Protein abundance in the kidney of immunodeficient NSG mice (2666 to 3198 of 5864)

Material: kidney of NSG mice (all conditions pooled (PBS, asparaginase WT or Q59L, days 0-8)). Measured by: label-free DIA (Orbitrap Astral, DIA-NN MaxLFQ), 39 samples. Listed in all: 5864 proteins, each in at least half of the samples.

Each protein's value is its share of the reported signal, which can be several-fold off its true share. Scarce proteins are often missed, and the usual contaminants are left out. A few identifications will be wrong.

rank	gene_name	abundance (ppm)	seen_in
2666	Iyd	41	39/39
2667	Pdia5	40	39/39
2668	Sirt5	40	39/39
2669	Ttc9b	40	29/39
2670	Cox15	40	39/39
2671	Smim24	40	38/39
2672	Snrpb2	40	39/39
2673	Scamp3	40	38/39
2674	Commd1	40	39/39
2675	Igf2r	40	39/39
2676	Pnkp	40	39/39
2677	Nsun2	40	39/39
2678	Plcb1	40	39/39
2679	Ptpn6	40	39/39
2680	Dmd	40	39/39
2681	Arrb1	40	39/39
2682	Nudt14	40	38/39
2683	Ppic	40	39/39
2684	Mrtfb	40	39/39
2685	Dync1li2	40	39/39
2686	Gldc	40	39/39
2687	Rasip1	40	38/39
2688	Rnf214	40	39/39
2689	Ubap2	40	39/39
2690	Camsap3	40	38/39
2691	Akt1s1	40	39/39
2692	Gfm2	40	39/39
2693	Nmt2	40	39/39
2694	Tns3	40	39/39
2695	Tbcel	40	39/39
2696	Plgrkt	40	37/39
2697	Sik3	40	39/39
2698	Xrn2	40	39/39
2699	Cyp27a1	40	39/39
2700	Tmed7	40	37/39
2701	Mtco1	40	38/39
2702	Snap47	40	39/39
2703	Usp47	40	39/39
2704	Lsm4	40	39/39
2705	Mri1	40	39/39
2706	Cyba	40	38/39
2707	Pdp2	40	39/39
2708	Tcerg1	40	39/39
2709	Bag5	40	38/39
2710	Rdh13	40	39/39
2711	Yme1l1	40	39/39
2712	Pdk3	40	39/39
2713	Ranbp3	39	39/39
2714	Elac2	39	39/39
2715	A1cf	39	39/39
2716	Srrm2	39	39/39
2717	Asph	39	39/39
2718	Cpsf1	39	39/39
2719	Cad	39	38/39
2720	Cdipt	39	35/39
2721	Arfgef2	39	38/39
2722	Cert1	39	39/39
2723	Nup88	39	38/39
2724	Kpna4	39	37/39
2725	Mcam	39	39/39
2726	Lbr	39	38/39
2727	Cds2	39	38/39
2728	Ppt1	39	32/39
2729	Dhcr24	39	38/39
2730	Cox19	39	36/39
2731	Bzw2	39	37/39
2732	Cab39l	39	36/39
2733	Serhl	39	36/39
2734	Eml4	39	39/39
2735	Oxnad1	39	39/39
2736	Arhgef16	39	39/39
2737	Slc8a1	39	38/39
2738	Gp1ba	39	38/39
2739	Wdr45b	39	38/39
2740	Lsp1	39	39/39
2741	Psme3	39	39/39
2742	Rab4b	39	39/39
2743	Mtus2	39	23/39
2744	Irgq	39	39/39
2745	Arsk	39	30/39
2746	Tubb6	39	34/39
2747	Nudt7	39	39/39
2748	Ccdc90b	39	39/39
2749	Arhgef1	39	39/39
2750	Brk1	39	39/39
2751	Ero1a	39	39/39
2752	Tssc4	39	35/39
2753	Rheb	39	38/39
2754	Ppie	38	39/39
2755	Ace2	38	39/39
2756	Oxr1	38	39/39
2757	Acot1	38	39/39
2758	Lgalsl	38	35/39
2759	Arhgap35	38	39/39
2760	Tmem65	38	39/39
2761	Gbp9	38	34/39
2762	Tsnax	38	39/39
2763	Tmem223	38	38/39
2764	Cfi	38	38/39
2765	Ngp	38	38/39
2766	Psmd10	38	39/39
2767	Ap3d1	38	39/39
2768	Fdx2	38	39/39
2769	Cdc5l	38	39/39
2770	Ogt	38	39/39
2771	Zdhhc6	38	25/39
2772	Mtnd5	38	39/39
2773	Sparc	38	36/39
2774	H3-5/H3c1/H3c2/…	38	27/39
2775	Zpr1	38	39/39
2776	Csnk1a1	38	39/39
2777	Q8K039	38	38/39
2778	Katnb1	38	32/39
2779	Galt	38	38/39
2780	F13a1	38	38/39
2781	Pfdn6	38	39/39
2782	Smu1	38	39/39
2783	Sart1	38	39/39
2784	Zc3h15	38	39/39
2785	Cnpy4	38	39/39
2786	Pnpla2	38	26/39
2787	Pgam5	38	39/39
2788	Stat1	38	39/39
2789	Cyp2d9	38	39/39
2790	Tax1bp3	38	35/39
2791	Aldh1l2	38	39/39
2792	Csnk2b	38	33/39
2793	Znf638	38	39/39
2794	Q9CWB7	38	37/39
2795	Tubgcp6	38	32/39
2796	Cdc42bpb	37	39/39
2797	Dohh	37	39/39
2798	Fam234a	37	39/39
2799	Pam16	37	36/39
2800	Ptk2b	37	39/39
2801	Bola3	37	38/39
2802	Mtfr1l	37	31/39
2803	Uqcc6	37	36/39
2804	Nhsl3	37	39/39
2805	Ncald	37	39/39
2806	Cdk11b	37	39/39
2807	Cntln	37	34/39
2808	Bet1l	37	34/39
2809	Dctn4	37	39/39
2810	Itprid2	37	39/39
2811	Myo15b	37	39/39
2812	Erap1	37	39/39
2813	Synrg	37	39/39
2814	Ppp1r9b	37	39/39
2815	Vps28	37	39/39
2816	L1cam	37	39/39
2817	Larp1b	37	37/39
2818	Uros	37	39/39
2819	Eef1e1	37	39/39
2820	Mpdu1	37	38/39
2821	Arhgef12	37	39/39
2822	Rdh16	37	38/39
2823	Jup	37	39/39
2824	Myef2	37	39/39
2825	Reps1	37	39/39
2826	Fnbp1	37	39/39
2827	Nmnat3	37	39/39
2828	Sec14l3	37	21/39
2829	Ctsh	37	39/39
2830	Atp6v0c	37	33/39
2831	Gpt2	37	38/39
2832	Fnta	37	37/39
2833	Cuta	37	39/39
2834	Mfn1	37	36/39
2835	Xpo7	37	39/39
2836	Snta1	37	38/39
2837	Mmgt1	37	35/39
2838	Efr3a	37	38/39
2839	Hacd2	37	32/39
2840	Apof	37	31/39
2841	Flii	37	39/39
2842	Slc30a9	37	39/39
2843	Ssrp1	37	39/39
2844	Dtd2	37	37/39
2845	Dynll2	36	39/39
2846	Stk25	36	35/39
2847	Jmjd8	36	34/39
2848	Wdr91	36	39/39
2849	Tbc1d1	36	39/39
2850	Bax	36	38/39
2851	Rpl19	36	39/39
2852	Eefsec	36	39/39
2853	Tmem109	36	38/39
2854	Hddc2	36	38/39
2855	Sgpp1	36	38/39
2856	Cyth1	36	32/39
2857	Fry	36	33/39
2858	Tmem30a	36	39/39
2859	Hdac2	36	39/39
2860	Cbx5	36	39/39
2861	Lgals3	36	31/39
2862	Iws1	36	39/39
2863	Hint3	36	39/39
2864	Uqcc2	36	38/39
2865	Dnajc2	36	39/39
2866	Hnmt	36	33/39
2867	Arhgap24	36	39/39
2868	Eif2b5	36	39/39
2869	Ptbp3	36	39/39
2870	Fhl3	36	39/39
2871	Hmga1	36	39/39
2872	Lratd2	36	39/39
2873	Scarb2	36	38/39
2874	Itsn1	36	39/39
2875	Nup50	36	39/39
2876	Tmsb15b1	36	38/39
2877	Ufd1	36	39/39
2878	Cpm	36	39/39
2879	Smarce1	36	39/39
2880	Mtch1	36	39/39
2881	Commd4	36	38/39
2882	Atp2b4	36	35/39
2883	Aldoc	36	39/39
2884	Mrps10	36	39/39
2885	Wdr48	36	39/39
2886	Pcmtd1	36	35/39
2887	Hacl1	36	39/39
2888	Hspbp1	35	38/39
2889	Vps35l	35	39/39
2890	Aars2	35	39/39
2891	Plxdc2	35	37/39
2892	Stub1	35	39/39
2893	Micu3	35	37/39
2894	Prpf6	35	39/39
2895	Cpn2	35	38/39
2896	Bag1	35	39/39
2897	Hnrnpll	35	39/39
2898	Fmo4	35	39/39
2899	Pank2	35	36/39
2900	Galnt3	35	39/39
2901	Cd2bp2	35	39/39
2902	Arhgap18	35	39/39
2903	Ralbp1	35	38/39
2904	Gltp	35	29/39
2905	Ctbp2	35	39/39
2906	Bcas2	35	39/39
2907	Myo5a	35	39/39
2908	Klhdc7a	35	39/39
2909	Fam162a	35	39/39
2910	Gpalpp1	35	39/39
2911	Ddhd2	35	27/39
2912	Apoc3	35	31/39
2913	Dctn3	35	36/39
2914	Dock9	35	39/39
2915	Far1	35	39/39
2916	Nme3	35	39/39
2917	Prpf4	35	39/39
2918	Cd5l	35	33/39
2919	Ate1	35	39/39
2920	Uchl1	35	39/39
2921	Pgm2l1	35	28/39
2922	Pef1	35	30/39
2923	Znrf2	35	32/39
2924	Mrpl53	35	37/39
2925	Ccdc9	35	39/39
2926	Pkp4	35	39/39
2927	Sf3b6	35	38/39
2928	Ubtf	35	39/39
2929	Shank2	35	38/39
2930	Rbm27	35	39/39
2931	Gtpbp1	35	39/39
2932	Acot11	35	39/39
2933	Bcar1	35	39/39
2934	Fabp7	35	38/39
2935	Bcs1l	35	39/39
2936	Mat2b	35	39/39
2937	Mrpl43	35	30/39
2938	Parp3	35	39/39
2939	Cacna2d1	35	38/39
2940	Top2b	35	39/39
2941	Cdh5	35	39/39
2942	Pik3r1	35	39/39
2943	Syne2	35	39/39
2944	Map2k1	35	39/39
2945	Ufsp2	34	39/39
2946	Ap1s3	34	36/39
2947	Prkab1	34	39/39
2948	Mpp7	34	39/39
2949	Dkc1	34	37/39
2950	Rabep1	34	39/39
2951	Sec24a	34	39/39
2952	Luc7l3	34	39/39
2953	Mrpl28	34	38/39
2954	Dhdh	34	38/39
2955	Mettl27	34	39/39
2956	Dhodh	34	39/39
2957	Dars2	34	36/39
2958	Ddx23	34	39/39
2959	Git1	34	39/39
2960	Nck2	34	39/39
2961	Uqcc1	34	37/39
2962	Ttc19	34	37/39
2963	Mrps25	34	35/39
2964	Icam2	34	38/39
2965	Ap1m2	34	39/39
2966	Hmox2	34	38/39
2967	Cul1	34	39/39
2968	Gosr1	34	38/39
2969	Mocs1	34	39/39
2970	Csnk2a2	34	38/39
2971	Ptrh2	34	39/39
2972	Snx12	34	34/39
2973	Emd	34	39/39
2974	Gipc1	34	39/39
2975	Spart	34	39/39
2976	Svil	34	39/39
2977	Rbm26	34	39/39
2978	Gucy1b1	34	37/39
2979	Psph	34	37/39
2980	Fmnl1	34	39/39
2981	Drg2	34	38/39
2982	Bloc1s3	34	39/39
2983	Zbtb20	34	39/39
2984	Hexa	34	35/39
2985	Commd8	34	37/39
2986	Utrn	34	39/39
2987	Nedd4l	34	39/39
2988	Phpt1	34	39/39
2989	Lancl2	34	39/39
2990	Rap1gap	34	38/39
2991	Myo5b	34	39/39
2992	Exosc10	34	39/39
2993	Cpped1	34	37/39
2994	Lama4	34	39/39
2995	Naa10	34	39/39
2996	Skic2	34	39/39
2997	Gpkow	34	39/39
2998	Mrpl11	34	39/39
2999	Polr2a	34	39/39
3000	Gys1	34	39/39
3001	Nectin2	33	39/39
3002	Lmbrd2	33	32/39
3003	Gpc4	33	39/39
3004	Rcn2	33	39/39
3005	Pank4	33	39/39
3006	Rprd1b	33	39/39
3007	Casp8	33	39/39
3008	Snx17	33	39/39
3009	Dda1	33	37/39
3010	Fam50a	33	39/39
3011	Cracdl	33	26/39
3012	Agl	33	39/39
3013	Mtor	33	39/39
3014	Thumpd1	33	39/39
3015	U2surp	33	37/39
3016	Kif21a	33	39/39
3017	Smc3	33	39/39
3018	Dcakd	33	37/39
3019	Cep250	33	39/39
3020	Copg2	33	39/39
3021	Wipf2	33	39/39
3022	Ctr9	33	39/39
3023	Etfrf1	33	39/39
3024	Arih1	33	35/39
3025	Bles03	33	38/39
3026	Smarca5	33	38/39
3027	Mrpl14	33	38/39
3028	Prp4k	33	39/39
3029	Arhgef5	33	39/39
3030	Nup43	33	39/39
3031	Znf574	33	26/39
3032	Nbea	33	34/39
3033	Tex264	33	39/39
3034	Creld2	33	39/39
3035	Tacstd2	33	37/39
3036	Snw1	33	39/39
3037	Gapvd1	33	39/39
3038	Lonp2	33	39/39
3039	Ces1e	33	39/39
3040	Snx29	33	39/39
3041	Edc4	33	39/39
3042	Srsf11	33	39/39
3043	Src	33	39/39
3044	Znf326	33	39/39
3045	Cers2	33	28/39
3046	Atp13a1	33	39/39
3047	Maip1	33	38/39
3048	Exoc1	33	39/39
3049	Fth1	33	37/39
3050	Snx8	33	39/39
3051	Clasp2	33	39/39
3052	Tax1bp1	32	39/39
3053	Arhgap5	32	38/39
3054	Slc7a8	32	39/39
3055	Arid1a	32	39/39
3056	Pdp1	32	36/39
3057	Ncstn	32	39/39
3058	Zfr	32	39/39
3059	Bmp2k	32	39/39
3060	Trappc12	32	39/39
3061	Shank3	32	39/39
3062	Pacs2	32	38/39
3063	Appl2	32	39/39
3064	Fyn	32	30/39
3065	Psme2	32	38/39
3066	Pigs	32	38/39
3067	Bad	32	39/39
3068	Ctdp1	32	38/39
3069	Mapkapk2	32	39/39
3070	Abcb8	32	39/39
3071	Shc1	32	39/39
3072	Vps33a	32	39/39
3073	Lzts3	32	39/39
3074	Myo10	32	30/39
3075	Rcor1	32	38/39
3076	Ralgapb	32	39/39
3077	Zmpste24	32	39/39
3078	Abraxas2	32	38/39
3079	Otud6b	32	36/39
3080	Pex5	32	39/39
3081	Trappc8	32	39/39
3082	Ifi204	32	39/39
3083	Paf1	32	39/39
3084	Enpp1	32	39/39
3085	Abcf3	32	39/39
3086	Stat3	32	39/39
3087	Tor1aip1	32	39/39
3088	Cdkn2c	32	39/39
3089	Ehmt1	32	22/39
3090	Lyn	32	36/39
3091	Inpp5b	32	39/39
3092	Scrib	32	39/39
3093	Polr2m	32	37/39
3094	Spag7	32	39/39
3095	Ppm1g	32	39/39
3096	Tiprl	32	39/39
3097	Trmt10c	32	39/39
3098	Polr2b	32	39/39
3099	Nup155	32	39/39
3100	Vps18	32	36/39
3101	Fam114a2	32	39/39
3102	Ubxn1	31	39/39
3103	Psme3ip1	31	38/39
3104	Adprh	31	39/39
3105	Daam1	31	31/39
3106	Gcnt1	31	39/39
3107	Pkn2	31	39/39
3108	Dnmt1	31	38/39
3109	Isca1	31	39/39
3110	Hbs1l	31	39/39
3111	Pts	31	39/39
3112	Slc29a1	31	36/39
3113	Cpn1	31	38/39
3114	Nup214	31	39/39
3115	Ddx39a	31	39/39
3116	Ptpn23	31	39/39
3117	Pml	31	39/39
3118	Gtpbp4	31	38/39
3119	Nup58	31	36/39
3120	Commd10	31	39/39
3121	Tulp3	31	39/39
3122	Crtc1	31	37/39
3123	Enpp5	31	39/39
3124	Vac14	31	39/39
3125	C8a	31	39/39
3126	Ctsl	31	39/39
3127	Antkmt	31	35/39
3128	Polrmt	31	33/39
3129	Septin2	31	39/39
3130	Fcgr2	31	35/39
3131	Brd4	31	39/39
3132	Acsl6	31	22/39
3133	Sec24b	31	38/39
3134	Dnajc24	31	38/39
3135	Bcl7c	31	39/39
3136	Cnot1	31	39/39
3137	Dst	31	39/39
3138	Uba3	31	39/39
3139	Eif2b2	31	39/39
3140	Pin4	31	39/39
3141	Ctps2	31	39/39
3142	Ttc39c	31	33/39
3143	Mbd2	31	39/39
3144	Wars2	31	39/39
3145	C7	31	32/39
3146	Serpinb6b	31	39/39
3147	Abcf2	31	39/39
3148	Qrsl1	31	39/39
3149	Lrrc40	31	39/39
3150	Sqstm1	31	36/39
3151	Polr1d	31	32/39
3152	Sh3gl2	31	39/39
3153	Rnf14	31	36/39
3154	Zhx3	30	39/39
3155	Rigi	30	38/39
3156	Smarca4	30	39/39
3157	Srr	30	39/39
3158	C9	30	32/39
3159	Serpina3m	30	32/39
3160	Mup20	30	27/39
3161	Cpt1b	30	38/39
3162	Ube2b	30	33/39
3163	Akap13	30	39/39
3164	Pofut1	30	26/39
3165	Ppih	30	37/39
3166	Faf1	30	39/39
3167	Scyl2	30	39/39
3168	Ipo7	30	39/39
3169	H2bu2	30	37/39
3170	Mrpl45	30	39/39
3171	Dnm1	30	32/39
3172	Flot1	30	39/39
3173	Gbf1	30	35/39
3174	Rpap3	30	39/39
3175	Dysf	30	38/39
3176	Ahcyl1	30	39/39
3177	F12	30	35/39
3178	Ube2q1	30	39/39
3179	Mtif3	30	35/39
3180	Lcat	30	37/39
3181	Vti1b	30	38/39
3182	Rock2	30	39/39
3183	Poglut3	30	32/39
3184	Tcf25	30	39/39
3185	Nubp2	30	39/39
3186	Cggbp1	30	34/39
3187	Ano6	30	38/39
3188	Ppfibp2	30	39/39
3189	Tmem43	30	37/39
3190	Lsm2	30	39/39
3191	Mon2	30	38/39
3192	Dnaja4	30	39/39
3193	Dis3l2	30	38/39
3194	Tatdn1	30	39/39
3195	Pygl	30	39/39
3196	Tuft1	29	39/39
3197	Stx3	29	39/39
3198	Rif1	29	23/39